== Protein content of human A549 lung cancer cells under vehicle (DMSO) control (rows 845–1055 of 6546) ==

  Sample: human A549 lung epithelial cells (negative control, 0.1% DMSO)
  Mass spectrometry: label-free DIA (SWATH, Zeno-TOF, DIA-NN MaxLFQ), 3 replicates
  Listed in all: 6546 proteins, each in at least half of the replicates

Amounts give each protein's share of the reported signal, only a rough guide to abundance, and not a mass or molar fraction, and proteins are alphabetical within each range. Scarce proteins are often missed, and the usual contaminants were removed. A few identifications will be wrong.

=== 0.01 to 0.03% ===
gene,protein_name
ABCD3,ATP-binding cassette sub-family D member 3
ABCE1,ATP-binding cassette sub-family E member 1
ABCF1,ATP-binding cassette sub-family F member 1
ACAA2,"3-ketoacyl-CoA thiolase, mitochondrial"
ACO1,Cytoplasmic aconitate hydratase
ACO2,"Aconitate hydratase, mitochondrial"
ACSL3,Fatty acid CoA ligase Acsl3
ADD2,Beta-adducin
ADISSP,Adipose-secreted signaling protein
AGFG1,Arf-GAP domain and FG repeat-containing protein 1
AKAP12,A-kinase anchor protein 12
AKT2,RAC-beta serine/threonine-protein kinase
ALDH18A1,Delta-1-pyrroline-5-carboxylate synthase
ALDH7A1,Alpha-aminoadipic semialdehyde dehydrogenase
ALDH9A1,4-trimethylaminobutyraldehyde dehydrogenase
ANXA13,Annexin A13
ANXA6,Annexin A6
AP1G1,AP-1 complex subunit gamma-1
ARF4,ADP-ribosylation factor 4
ARHGAP1,Rho GTPase-activating protein 1
ATL3,Atlastin-3
ATP2B1,Plasma membrane calcium-transporting ATPase 1
ATXN10,Ataxin-10
BAG6,Large proline-rich protein BAG6
BAX,Apoptosis regulator BAX
BRI3BP,BRI3-binding protein
CAPRIN1,Caprin-1
CARS1,"Cysteine--tRNA ligase, cytoplasmic"
CAT,Catalase
CENPB,Major centromere autoantigen B
CIAPIN1,Anamorsin
CORO1B,Coronin-1B
CPOX,"Oxygen-dependent coproporphyrinogen-III oxidase, mitochondrial"
CSNK2A1,Casein kinase II subunit alpha
CTBP2,C-terminal-binding protein 2
CUTA,Protein CutA
DARS2,"Aspartate--tRNA ligase, mitochondrial"
DAZAP1,DAZ-associated protein 1
DDX19A,ATP-dependent RNA helicase DDX19A
DDX54,ATP-dependent RNA helicase DDX54
DERL1,Derlin-1
DHCR24,Delta(24)-sterol reductase
DNAJA2,DnaJ homolog subfamily A member 2
DNAJB1,DnaJ homolog subfamily B member 1
DNM3,Dynamin-3
DNPH1,5-hydroxymethyl-dUMP N-hydrolase
DPP3,Dipeptidyl peptidase 3
DRG1,Developmentally-regulated GTP-binding protein 1
DTNBP1,Dysbindin
DYNC1I2,Cytoplasmic dynein 1 intermediate chain 2
EBP,"3-beta-hydroxysteroid-Delta(8),Delta(7)-isomerase"
EEF1E1,Eukaryotic translation elongation factor 1 epsilon-1
EIF2B5,Translation initiation factor eIF2B subunit epsilon
EIF3M,Eukaryotic translation initiation factor 3 subunit M
EIF4E,Eukaryotic translation initiation factor 4E
EMD,Emerin
EML4,Echinoderm microtubule-associated protein-like 4
EMP3,Epithelial membrane protein 3
EPDR1,Mammalian ependymin-related protein 1
EWSR1,RNA-binding protein EWS
F11R,Junctional adhesion molecule A
FAF2,FAS-associated factor 2
FAHD1,"Oxaloacetate tautomerase FAHD1, mitochondrial"
FAM120A,Constitutive coactivator of PPAR-gamma-like protein 1
FAM162A,Protein FAM162A
FH,"Fumarate hydratase, mitochondrial"
FKBP10,Peptidyl-prolyl cis-trans isomerase FKBP10
FXR1,RNA-binding protein FXR1
GALE,UDP-glucose 4-epimerase
GBE1,"1,4-alpha-glucan-branching enzyme"
GCN1,Stalled ribosome sensor GCN1
GFM1,"Elongation factor G, mitochondrial"
GLO1,Lactoylglutathione lyase
GPRC5A,Retinoic acid-induced protein 3
GSN,Gelsolin
GSTK1,Glutathione S-transferase kappa 1
GTF2I,General transcription factor II-I
GTPBP4,GTP-binding protein 4
HDAC1,Histone deacetylase 1
HEXB,Beta-hexosaminidase subunit beta
HMGCS1,"Hydroxymethylglutaryl-CoA synthase, cytoplasmic"
HSPA2,Heat shock-related 70 kDa protein 2
IARS2,"Isoleucine--tRNA ligase, mitochondrial"
IDE,Insulin-degrading enzyme
IDH2,"Isocitrate dehydrogenase [NADP], mitochondrial"
INTS7,Integrator complex subunit 7
IRF2BP2,Interferon regulatory factor 2-binding protein 2
ITGAV,Integrin alpha-V
KIF5B,Kinesin-1 heavy chain
LAP3,Cytosol aminopeptidase
LARP1,La-related protein 1
LASP1,LIM and SH3 domain protein 1
LBR,Delta(14)-sterol reductase LBR
LONP1,"Lon protease homolog, mitochondrial"
MAGED2,Melanoma-associated antigen D2
MBNL1,Muscleblind-like protein 1
MCTS1,Malignant T-cell-amplified sequence 1
MRTO4,mRNA turnover protein 4 homolog
MYBBP1A,Myb-binding protein 1A
MYL12B/MYL12A,Myosin regulatory light chain 12B
NAA15,"N-alpha-acetyltransferase 15, NatA auxiliary subunit"
NCSTN,Nicastrin
NDRG3,Protein NDRG3
NDUFA10,"NADH dehydrogenase [ubiquinone] 1 alpha subcomplex subunit 10, mitochondrial"
NDUFB11,"NADH dehydrogenase [ubiquinone] 1 beta subcomplex subunit 11, mitochondrial"
NDUFC2,NADH dehydrogenase [ubiquinone] 1 subunit C2
NDUFS1,"NADH-ubiquinone oxidoreductase 75 kDa subunit, mitochondrial"
NIPSNAP1,Protein NipSnap homolog 1
NIPSNAP2,Protein NipSnap homolog 2
NIT2,Omega-amidase NIT2
NLN,"Neurolysin, mitochondrial"
NLRP2,"NACHT, LRR and PYD domains-containing protein 2"
NOP58,Nucleolar protein 58
NOSIP,Nitric oxide synthase-interacting protein
NSDHL,"Sterol-4-alpha-carboxylate 3-dehydrogenase, decarboxylating"
NT5C2,Cytosolic purine 5'-nucleotidase
NUDT21,Cleavage and polyadenylation specificity factor subunit 5
NUP93,Nuclear pore complex protein Nup93
OCIAD1,OCIA domain-containing protein 1
OSBPL9,Oxysterol-binding protein-related protein 9
PABPN1,Polyadenylate-binding protein 2
PAFAH1B1,Platelet-activating factor acetylhydrolase IB subunit beta
PAFAH1B2,Platelet-activating factor acetylhydrolase IB subunit alpha2
PBK,Lymphokine-activated killer T-cell-originated protein kinase
PCBD1,Pterin-4-alpha-carbinolamine dehydratase
PDCD6,Programmed cell death protein 6
PDLIM1,PDZ and LIM domain protein 1
PDLIM5,PDZ and LIM domain protein 5
PFAS,Phosphoribosylformylglycinamidine synthase
PFKM,"ATP-dependent 6-phosphofructokinase, muscle type"
PFN2,Profilin-2
PGLS,6-phosphogluconolactonase
PKP2,Plakophilin-2
PLS1,Plastin-1
PPID,Peptidyl-prolyl cis-trans isomerase D
PRKAG1,5'-AMP-activated protein kinase subunit gamma-1
PSAP,Prosaposin
PSMB4,Proteasome subunit beta type-4
PSMD1,26S proteasome non-ATPase regulatory subunit 1
PSMD6,26S proteasome non-ATPase regulatory subunit 6
PTGES,Prostaglandin E synthase
QARS1,Glutamine--tRNA ligase
RAB11A,Ras-related protein Rab-11A
RAB18,Ras-related protein Rab-18
RAB21,Ras-related protein Rab-21
RAB27B,Ras-related protein Rab-27B
RAB8A,Ras-related protein Rab-8A
RAP2B,Ras-related protein Rap-2b
RAVER1,Ribonucleoprotein PTB-binding 1
RBM14,RNA-binding protein 14
RBM4,RNA-binding protein 4
RCC1,Regulator of chromosome condensation
RCC2,Protein RCC2
RHPN2,Rhophilin-2
RPF1,Ribosome production factor 1
RPL13,Large ribosomal subunit protein eL13
RPL19,Large ribosomal subunit protein eL19
RPS17,Small ribosomal subunit protein eS17
RPS19,Small ribosomal subunit protein eS19
RPS24,Small ribosomal subunit protein eS24
RRAS,Ras-related protein R-Ras
RSU1,Ras suppressor protein 1
S100A11,Protein S100-A11
SAP18,Histone deacetylase complex subunit SAP18
SCARB2,Lysosome membrane protein 2
SEC11A,Signal peptidase complex catalytic subunit SEC11A
SEC13,Protein SEC13 homolog
SEC31A,Protein transport protein Sec31A
SEC61A1,Protein transport protein Sec61 subunit alpha isoform 1
SEC61B,Protein transport protein Sec61 subunit beta
SEPTIN7,Septin-7
SF3B2,Splicing factor 3B subunit 2
SLC12A2,Solute carrier family 12 member 2
SLC25A1,"Tricarboxylate transport protein, mitochondrial"
SLC25A12,"Electrogenic aspartate/glutamate antiporter SLC25A12, mitochondrial"
SLK,STE20-like serine/threonine-protein kinase
SNRPA1,U2 small nuclear ribonucleoprotein A'
SNRPF,Small nuclear ribonucleoprotein F
SNX2,Sorting nexin-2
SORD,Sorbitol dehydrogenase
SRRM1,Serine/arginine repetitive matrix protein 1
SRRM2,Serine/arginine repetitive matrix protein 2
STRAP,Serine-threonine kinase receptor-associated protein
STT3B,Dolichyl-diphosphooligosaccharide--protein glycosyltransferase subunit STT3B
SUB1,Activated RNA polymerase II transcriptional coactivator p15
SUPT16H,FACT complex subunit SPT16
SURF4,Surfeit locus protein 4
TBCK,TBC domain-containing protein kinase-like protein
TCF12,Transcription factor 12
TIAL1,Nucleolysin TIAR
TIGAR,"Fructose-2,6-bisphosphatase TIGAR"
TIMM50,Mitochondrial import inner membrane translocase subunit TIM50
TM9SF2,Transmembrane 9 superfamily member 2
TM9SF4,Transmembrane 9 superfamily member 4
TMCO1,Calcium load-activated calcium channel
TMED4,Transmembrane emp24 domain-containing protein 4
TMEM230,Transmembrane protein 230
TMOD3,Tropomodulin-3
TRAM1,Translocating chain-associated membrane protein 1
UBE2K,Ubiquitin-conjugating enzyme E2 K
UCHL3,Ubiquitin carboxyl-terminal hydrolase isozyme L3
USO1,General vesicular transport factor p115
USP7,Ubiquitin carboxyl-terminal hydrolase 7
USP9X,Ubiquitin carboxyl-terminal hydrolase 9X
VARS1,Valine--tRNA ligase
VLDLR,Very low-density lipoprotein receptor
VPS4B,Vacuolar protein sorting-associated protein 4B
WARS1,"Tryptophan--tRNA ligase, cytoplasmic"
WDR77,Methylosome protein WDR77
XRN2,5'-3' exoribonuclease 2
ZMPSTE24,CAAX prenyl protease 1 homolog